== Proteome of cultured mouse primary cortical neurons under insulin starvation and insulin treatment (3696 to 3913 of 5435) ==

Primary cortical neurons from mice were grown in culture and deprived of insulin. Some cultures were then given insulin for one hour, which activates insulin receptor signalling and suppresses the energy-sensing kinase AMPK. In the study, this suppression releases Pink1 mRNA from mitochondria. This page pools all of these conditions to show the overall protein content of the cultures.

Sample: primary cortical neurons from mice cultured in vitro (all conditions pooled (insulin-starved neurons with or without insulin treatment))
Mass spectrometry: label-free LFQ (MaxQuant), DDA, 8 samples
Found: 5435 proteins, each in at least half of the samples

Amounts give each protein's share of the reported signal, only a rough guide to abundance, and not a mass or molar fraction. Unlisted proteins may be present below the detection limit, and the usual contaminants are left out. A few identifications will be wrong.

3696. Igtp (Immunity-related GTPase family M protein 3) [Q9DCE9] — 12 ppm
3697. Slc35f6 (Solute carrier family 35 member F6) [Q8VE96] — 12 ppm
3698. Rrp7a (Ribosomal RNA-processing protein 7 homolog A) [Q9D1C9] — 12 ppm
3699. Tgoln1/Tgoln2 (Trans-Golgi network integral membrane protein 1) [Q62313] — 12 ppm
3700. Xkr4 (XK-related protein 4) [Q5GH67] — 12 ppm
3701. Htatsf1 (17S U2 SnRNP complex component HTATSF1) [Q8BGC0] — 12 ppm
3702. Rfk (Riboflavin kinase) [Q8CFV9] — 12 ppm
3703. Rtn4ip1 (NAD(P)H oxidoreductase RTN4IP1, mitochondrial) [Q924D0] — 12 ppm
3704. Lemd2 (LEM domain-containing protein 2) [Q6DVA0] — 12 ppm
3705. Acvr2a (Activin receptor type-2A) [P27038] — 12 ppm
3706. Kpna2 (Importin subunit alpha-1) [P52293] — 12 ppm
3707. Abhd16a (Phosphatidylserine lipase ABHD16A) [Q9Z1Q2] — 12 ppm
3708. Sez6 (Seizure protein 6) [Q7TSK2] — 12 ppm
3709. Cpne2 (Copine-2) [P59108] — 12 ppm
3710. Top3b (DNA topoisomerase 3-beta-1) [Q9Z321] — 12 ppm
3711. Colgalt1 (Procollagen galactosyltransferase 1) [Q8K297] — 12 ppm
3712. Gss (Glutathione synthetase) [P51855] — 12 ppm
3713. Cnot10 (CCR4-NOT transcription complex subunit 10) [Q8BH15] — 12 ppm
3714. Ptpre (Receptor-type tyrosine-protein phosphatase epsilon) [P49446] — 12 ppm
3715. Pbdc1 (Protein PBDC1) [Q9D0B6] — 12 ppm
3716. Trim33 (E3 ubiquitin-protein ligase TRIM33) [Q99PP7] — 12 ppm
3717. Magi2 (Membrane-associated guanylate kinase, WW and PDZ domain-containing protein 2) [Q9WVQ1] — 12 ppm
3718. Atp2c1 (Calcium-transporting ATPase type 2C member 1) [Q80XR2] — 12 ppm
3719. Tbl1x (F-box-like/WD repeat-containing protein TBL1X) [Q9QXE7] — 12 ppm
3720. Aox1 (Aldehyde oxidase 1) [O54754] — 12 ppm
3721. Smim8 (Small integral membrane protein 8) [Q9CQQ0] — 12 ppm
3722. Trappc2l (Trafficking protein particle complex subunit 2-like protein) [Q9JME7] — 12 ppm
3723. Wdfy3 (WD repeat and FYVE domain-containing protein 3) [Q6VNB8] — 12 ppm
3724. Arvcf (Splicing regulator ARVCF) [P98203] — 12 ppm
3725. Prkdc (DNA-dependent protein kinase catalytic subunit) [P97313] — 12 ppm
3726. Ube2j1 (Ubiquitin-conjugating enzyme E2 J1) [Q9JJZ4] — 12 ppm
3727. Top2a (DNA topoisomerase 2-alpha) [Q01320] — 12 ppm
3728. Frg1 (Protein FRG1) [P97376] — 12 ppm
3729. Kiaa1549 (UPF0606 protein KIAA1549) [Q68FD9] — 12 ppm
3730. Edem3 (ER degradation-enhancing alpha-mannosidase-like protein 3) [Q2HXL6] — 12 ppm
3731. Exoc6 (Exocyst complex component 6) [Q8R313] — 12 ppm
3732. Cfap20 (Cilia- and flagella-associated protein 20) [Q8BTU1] — 12 ppm
3733. Usp46 (Ubiquitin carboxyl-terminal hydrolase 46) [P62069] — 12 ppm
3734. Ascc3 (Activating signal cointegrator 1 complex subunit 3) [E9PZJ8] — 12 ppm
3735. Arhgap39 (Rho GTPase-activating protein 39) [P59281] — 12 ppm
3736. Ehbp1 (EH domain-binding protein 1) [Q69ZW3] — 12 ppm
3737. Slc30a1 (Proton-coupled zinc antiporter SLC30A1) [Q60738] — 12 ppm
3738. Mtcl2 (Microtubule cross-linking factor 2) [E1U8D0] — 12 ppm
3739. Cebpz (CCAAT/enhancer-binding protein zeta) [P53569] — 12 ppm
3740. Pum3 (Pumilio homolog 3) [Q8BKS9] — 12 ppm
3741. Mical3 ([F-actin]-monooxygenase MICAL3) [Q8CJ19] — 12 ppm
3742. Cdk2ap1/Cdk2ap2 (Cyclin-dependent kinase 2-associated protein 1) [O35207] — 12 ppm
3743. Pacc1 (Proton-activated chloride channel) [Q9D771] — 12 ppm
3744. Man1a2 (Mannosyl-oligosaccharide 1,2-alpha-mannosidase IB) [P39098] — 12 ppm
3745. Ubtd2 (Ubiquitin domain-containing protein 2) [Q6PGH0] — 12 ppm
3746. Senp7 (Sentrin-specific protease 7) [Q8BUH8] — 12 ppm
3747. Selenbp2/Selenbp1 (Selenium-binding protein 2) [Q63836] — 12 ppm
3748. Tpmt (Thiopurine S-methyltransferase) [O55060] — 12 ppm
3749. Nxt1/Nxt2 (NTF2-related export protein 1) [Q9QZV9] — 12 ppm
3750. Daxx (Death domain-associated protein 6) [O35613] — 12 ppm
3751. Scaper (S phase cyclin A-associated protein in the ER) [F8VQ70] — 12 ppm
3752. Kiaa0319l (Dyslexia-associated protein KIAA0319-like protein) [Q8K135] — 12 ppm
3753. Olfm1 (Noelin) [O88998] — 12 ppm
3754. Arhgap23 (Rho GTPase-activating protein 23) [Q69ZH9] — 12 ppm
3755. Shprh (E3 ubiquitin-protein ligase SHPRH) [Q7TPQ3] — 12 ppm
3756. Nherf1 (Na(+)/H(+) exchange regulatory cofactor NHE-RF1) [P70441] — 12 ppm
3757. Slc35a1 (CMP-sialic acid transporter) [Q61420] — 12 ppm
3758. Lonp2 (Lon protease homolog 2, peroxisomal) [Q9DBN5] — 12 ppm
3759. Pitpnm2 (Membrane-associated phosphatidylinositol transfer protein 2) [Q6ZPQ6] — 12 ppm
3760. Tmem254 (Transmembrane protein 254) [P0DN89] — 12 ppm
3761. Ppp1r11 (E3 ubiquitin-protein ligase PPP1R11) [Q8K1L5] — 12 ppm
3762. Mrpl55 (Large ribosomal subunit protein mL55) [Q9CZ83] — 12 ppm
3763. Tomm40l (Mitochondrial import receptor subunit TOM40B) [Q9CZR3] — 12 ppm
3764. Arhgap21 (Rho GTPase-activating protein 21) [Q6DFV3] — 12 ppm
3765. Cttnbp2nl (CTTNBP2 N-terminal-like protein) [Q99LJ0] — 12 ppm
3766. Fn1 (Fibronectin) [P11276] — 12 ppm
3767. Rnaseh2a (Ribonuclease H2 subunit A) [Q9CWY8] — 12 ppm
3768. Cmtr1 (Cap-specific mRNA (nucleoside-2'-O-)-methyltransferase 1) [Q9DBC3] — 12 ppm
3769. Bace1 (Beta-secretase 1) [P56818] — 12 ppm
3770. Bloc1s2 (Biogenesis of lysosome-related organelles complex 1 subunit 2) [Q9CWG9] — 12 ppm
3771. Nwd2 (NACHT and WD repeat domain-containing protein 2) [Q6P5U7] — 12 ppm
3772. Epha4 (Ephrin type-A receptor 4) [Q03137] — 12 ppm
3773. Srek1 (Splicing regulatory glutamine/lysine-rich protein 1) [Q8BZX4] — 12 ppm
3774. Commd4 (COMM domain-containing protein 4) [Q9CQ02] — 12 ppm
3775. Me1 (NADP-dependent malic enzyme) [P06801] — 12 ppm
3776. Eif2ak2 (Interferon-induced, double-stranded RNA-activated protein kinase) [Q03963] — 12 ppm
3777. Zmynd11 (Zinc finger MYND domain-containing protein 11) [Q8R5C8] — 12 ppm
3778. Apip (Methylthioribulose-1-phosphate dehydratase) [Q9WVQ5] — 12 ppm
3779. Slc4a4 (Electrogenic sodium bicarbonate cotransporter 1) [O88343] — 12 ppm
3780. Med28 (Mediator of RNA polymerase II transcription subunit 28) [Q920D3] — 12 ppm
3781. Mapk8ip1 (C-Jun-amino-terminal kinase-interacting protein 1) [Q9WVI9] — 12 ppm
3782. Rab30 (Ras-related protein Rab-30) [Q923S9] — 12 ppm
3783. Tjp1 (Tight junction protein 1) [P39447] — 12 ppm
3784. Cst3 (Cystatin-C) [P21460] — 12 ppm
3785. Dennd10 (DENN domain-containing protein 10) [Q9D8N2] — 12 ppm
3786. Otud6b (Deubiquitinase OTUD6B) [Q8K2H2] — 12 ppm
3787. Cul4a (Cullin-4A) [Q3TCH7] — 12 ppm
3788. Nup88 (Nuclear pore complex protein Nup88) [Q8CEC0] — 12 ppm
3789. Rbbp9 (Serine hydrolase RBBP9) [O88851] — 12 ppm
3790. Ferry3 (FERRY endosomal RAB5 effector complex subunit 3) [Q91YN0] — 12 ppm
3791. Shank2 (SH3 and multiple ankyrin repeat domains protein 2) [Q80Z38] — 12 ppm
3792. Lig3 (DNA ligase 3) [P97386] — 12 ppm
3793. Ube2e2/Ube2e3/Ube2e1 (Ubiquitin-conjugating enzyme E2 E2) [Q91W82] — 12 ppm
3794. Clstn1 (Calsyntenin-1) [Q9EPL2] — 12 ppm
3795. Prkaa2 (5'-AMP-activated protein kinase catalytic subunit alpha-2) [Q8BRK8] — 12 ppm
3796. C2cd5 (C2 domain-containing protein 5) [Q7TPS5] — 12 ppm
3797. Sgpp1 (Sphingosine-1-phosphate phosphatase 1) [Q9JI99] — 12 ppm
3798. Rmc1 (Regulator of MON1-CCZ1 complex) [Q8VC42] — 12 ppm
3799. Fen1 (Flap endonuclease 1) [P39749] — 12 ppm
3800. Tnc (Tenascin) [Q80YX1] — 12 ppm
3801. Hmgcr (3-hydroxy-3-methylglutaryl-coenzyme A reductase) [Q01237] — 12 ppm
3802. Sin3a (Paired amphipathic helix protein Sin3a) [Q60520] — 12 ppm
3803. Rsu1 (Ras suppressor protein 1) [Q01730] — 12 ppm
3804. Znf280c (Zinc finger protein 280C) [Q6P3Y5] — 12 ppm
3805. Dnajc2 (DnaJ homolog subfamily C member 2) [P54103] — 12 ppm
3806. Pepd (Xaa-Pro dipeptidase) [Q11136] — 12 ppm
3807. Sun1 (SUN domain-containing protein 1) [Q9D666] — 12 ppm
3808. Pak1ip1 (p21-activated protein kinase-interacting protein 1) [Q9DCE5] — 12 ppm
3809. Fbxw11 (F-box/WD repeat-containing protein 11) [Q5SRY7] — 12 ppm
3810. Trappc10 (Trafficking protein particle complex subunit 10) [Q3TLI0] — 12 ppm
3811. Araf (Serine/threonine-protein kinase A-Raf) [P04627] — 12 ppm
3812. Rimoc1 (RAB7A-interacting MON1-CCZ1 complex subunit 1) [Q8BR90] — 12 ppm
3813. Mcf2l (Guanine nucleotide exchange factor DBS) [D3YUF4] — 12 ppm
3814. Tm9sf1 (Transmembrane 9 superfamily member 1) [Q9DBU0] — 12 ppm
3815. Avl9 (Late secretory pathway protein AVL9 homolog) [Q80U56] — 12 ppm
3816. R3hcc1 (R3H and coiled-coil domain-containing protein 1) [Q8BSI6] — 12 ppm
3817. Mtpap (Poly(A) RNA polymerase, mitochondrial) [Q9D0D3] — 12 ppm
3818. Rab22a (Ras-related protein Rab-22A) [P35285] — 12 ppm
3819. Plcl1 (Inactive phospholipase C-like protein 1) [Q3USB7] — 12 ppm
3820. Ppm1f (Protein phosphatase 1F) [Q8CGA0] — 11 ppm
3821. Cpeb2/Cpeb3 (Cytoplasmic polyadenylation element-binding protein 2) [Q812E0] — 11 ppm
3822. Arl6 (ADP-ribosylation factor-like protein 6) [O88848] — 11 ppm
3823. Dars2 (Aspartate--tRNA ligase, mitochondrial) [Q8BIP0] — 11 ppm
3824. Mlst8 (Target of rapamycin complex subunit LST8) [Q9DCJ1] — 11 ppm
3825. Cdc40 (Pre-mRNA-processing factor 17) [Q9DC48] — 11 ppm
3826. Zmym4 (Zinc finger MYM-type protein 4) [A2A791] — 11 ppm
3827. Sybu (Syntabulin) [Q8BHS8] — 11 ppm
3828. Fam169a (Soluble lamin-associated protein of 75 kDa) [Q5XG69] — 11 ppm
3829. Eif4e2 (Eukaryotic translation initiation factor 4E type 2) [Q8BMB3] — 11 ppm
3830. Cldnd1 (Claudin domain-containing protein 1) [Q9CQX5] — 11 ppm
3831. Apba2 (Amyloid-beta A4 precursor protein-binding family A member 2) [P98084] — 11 ppm
3832. Ccnk (Cyclin-K) [O88874] — 11 ppm
3833. Tars2 (Threonine--tRNA ligase, mitochondrial) [Q3UQ84] — 11 ppm
3834. B3glct (Beta-1,3-glucosyltransferase) [Q8BHT6] — 11 ppm
3835. Wdr33 (pre-mRNA 3' end processing protein WDR33) [Q8K4P0] — 11 ppm
3836. Sorbs2 (Sorbin and SH3 domain-containing protein 2) [Q3UTJ2] — 11 ppm
3837. Lrrfip2 (Leucine-rich repeat flightless-interacting protein 2) [Q91WK0] — 11 ppm
3838. Ehmt1 (Histone-lysine N-methyltransferase EHMT1) [Q5DW34] — 11 ppm
3839. Lyrm4 (LYR motif-containing protein 4) [Q8K215] — 11 ppm
3840. Trappc12 (Trafficking protein particle complex subunit 12) [Q8K2L8] — 11 ppm
3841. Zcchc8 (Zinc finger CCHC domain-containing protein 8) [Q9CYA6] — 11 ppm
3842. Phactr1 (Phosphatase and actin regulator 1) [Q2M3X8] — 11 ppm
3843. St8sia2 (Alpha-2,8-sialyltransferase 8B) [O35696] — 11 ppm
3844. Sc5d (Lathosterol oxidase) [O88822] — 11 ppm
3845. Gfer (FAD-linked sulfhydryl oxidase ALR) [P56213] — 11 ppm
3846. Rexo2 (Oligoribonuclease, mitochondrial) [Q9D8S4] — 11 ppm
3847. Ttc5 (Tetratricopeptide repeat protein 5) [Q99LG4] — 11 ppm
3848. Sbds (Ribosome maturation protein SBDS) [P70122] — 11 ppm
3849. Prkar1b (cAMP-dependent protein kinase type I-beta regulatory subunit) [P12849] — 11 ppm
3850. Syt7 (Synaptotagmin-7) [Q9R0N7] — 11 ppm
3851. Nme3 (Nucleoside diphosphate kinase 3) [Q9WV85] — 11 ppm
3852. Ikbkb (Inhibitor of nuclear factor kappa-B kinase subunit beta) [O88351] — 11 ppm
3853. Isyna1 (Inositol-3-phosphate synthase 1) [Q9JHU9] — 11 ppm
3854. Ano8 (Anoctamin-8) [Q6PB70] — 11 ppm
3855. Zfp384 (Zinc finger protein 384) [E9QAR6] — 11 ppm
3856. Iscu (Iron-sulfur cluster assembly enzyme ISCU) [Q9D7P6] — 11 ppm
3857. Adgrg1 (Adhesion G-protein coupled receptor G1) [Q8K209] — 11 ppm
3858. Sco2 (Protein SCO2 homolog, mitochondrial) [Q8VCL2] — 11 ppm
3859. Mtif3 (Translation initiation factor IF-3, mitochondrial) [Q9CZD5] — 11 ppm
3860. Shc3 (SHC-transforming protein 3) [Q61120] — 11 ppm
3861. Tm7sf2 (Delta(14)-sterol reductase TM7SF2) [Q71KT5] — 11 ppm
3862. Cacna2d3 (Voltage-dependent calcium channel subunit alpha-2/delta-3) [Q9Z1L5] — 11 ppm
3863. Pex16 (Peroxisomal membrane protein PEX16) [Q91XC9] — 11 ppm
3864. Timmdc1 (Complex I assembly factor TIMMDC1, mitochondrial) [Q8BUY5] — 11 ppm
3865. Smg1 (Serine/threonine-protein kinase SMG1) [Q8BKX6] — 11 ppm
3866. Nufip2 (FMR1-interacting protein NUFIP2) [Q5F2E7] — 11 ppm
3867. Ttc1 (Tetratricopeptide repeat protein 1) [Q91Z38] — 11 ppm
3868. Wdr3 (WD repeat-containing protein 3) [Q8BHB4] — 11 ppm
3869. Ttc7b (Tetratricopeptide repeat protein 7B) [E9Q6P5] — 11 ppm
3870. Uqcc4 (Ubiquinol-cytochrome c reductase complex assembly factor 4) [Q6RUT7] — 11 ppm
3871. Supt4h1b/Supt4h1a (Transcription elongation factor SPT4-B) [Q9Z199] — 11 ppm
3872. Larp4b (La-related protein 4B) [Q6A0A2] — 11 ppm
3873. D430041D05Rik (RIKEN cDNA D430041D05 gene) [F6ZGR6] — 11 ppm
3874. Nars2 (Asparaginyl-tRNA synthetase) [Q8BGV0] — 11 ppm
3875. Blvra (Biliverdin reductase A) [Q9CY64] — 11 ppm
3876. Cdc42ep4 (Cdc42 effector protein 4) [Q9JM96] — 11 ppm
3877. Dgkh (Diacylglycerol kinase eta) [D3YXJ0] — 11 ppm
3878. Morf4l1 (Mortality factor 4-like protein 1) [P60762] — 11 ppm
3879. Hectd3 (E3 ubiquitin-protein ligase HECTD3) [Q3U487] — 11 ppm
3880. Reln (Reelin) [Q60841] — 11 ppm
3881. Stk25 (Serine/threonine-protein kinase 25) [Q9Z2W1] — 11 ppm
3882. Slc35b2 (Adenosine 3'-phospho 5'-phosphosulfate transporter 1) [Q91ZN5] — 11 ppm
3883. Phf10 (PHD finger protein 10) [Q9D8M7] — 11 ppm
3884. Kif5a (Kinesin heavy chain isoform 5A) [P33175] — 11 ppm
3885. Sppl2b (Signal peptide peptidase-like 2B) [Q3TD49] — 11 ppm
3886. Ube2g2 (Ubiquitin-conjugating enzyme E2 G2) [P60605] — 11 ppm
3887. Ube2h (Ubiquitin-conjugating enzyme E2 H) [P62257] — 11 ppm
3888. Slc25a16 (Solute carrier family 25 member 16) [Q8C0K5] — 11 ppm
3889. Mtmr2 (Phosphatidylinositol-3,5-bisphosphate 3-phosphatase MTMR2) [Q9Z2D1] — 11 ppm
3890. Nos1 (Nitric oxide synthase 1) [Q9Z0J4] — 11 ppm
3891. Ptpn2 (Tyrosine-protein phosphatase non-receptor type) [D3Z6W2] — 11 ppm
3892. Spg21 (Maspardin) [Q9CQC8] — 11 ppm
3893. Galnt1 (Polypeptide N-acetylgalactosaminyltransferase 1) [O08912] — 11 ppm
3894. Mrpl33 (Large ribosomal subunit protein bL33m) [Q9CQP0] — 11 ppm
3895. Srp19 (Signal recognition particle 19 kDa protein) [G5E8T3] — 11 ppm
3896. Ash2l (Set1/Ash2 histone methyltransferase complex subunit ASH2) [Q91X20] — 11 ppm
3897. Erc2 (ERC protein 2) [Q6PH08] — 11 ppm
3898. Mprip (Myosin phosphatase Rho-interacting protein) [Q5SWZ5] — 11 ppm
3899. Lmtk2 (Serine/threonine-protein kinase LMTK2) [Q3TYD6] — 11 ppm
3900. Cdk17 (Cyclin-dependent kinase 17) [Q8K0D0] — 11 ppm
3901. Gabarapl1 (Gamma-aminobutyric acid receptor-associated protein-like 1) [Q8R3R8] — 11 ppm
3902. Adprs (ADP-ribosylhydrolase ARH3) [Q8CG72] — 11 ppm
3903. Slmap (Sarcolemmal membrane-associated protein) [Q3URD3] — 11 ppm
3904. Amt (Aminomethyltransferase, mitochondrial) [Q8CFA2] — 11 ppm
3905. Fn3krp (Ketosamine-3-kinase) [Q8K274] — 11 ppm
3906. Yipf6 (Protein YIPF6) [Q8BR70] — 11 ppm
3907. Rab11a (Ras-related protein Rab-11A) [P62492] — 11 ppm
3908. Sdr39u1 (Epimerase family protein SDR39U1) [Q5M8N4] — 11 ppm
3909. Ppil3 (Peptidyl-prolyl cis-trans isomerase-like 3) [Q9D6L8] — 11 ppm
3910. Mgrn1 (E3 ubiquitin-protein ligase MGRN1) [Q9D074] — 11 ppm
3911. Csnk1g1 (Casein kinase I isoform gamma-1) [Q8BTH8] — 11 ppm
3912. Ttc9 (Tetratricopeptide repeat protein 9A) [Q3V038] — 11 ppm
3913. Rap2c (Ras-related protein Rap-2c) [Q8BU31] — 11 ppm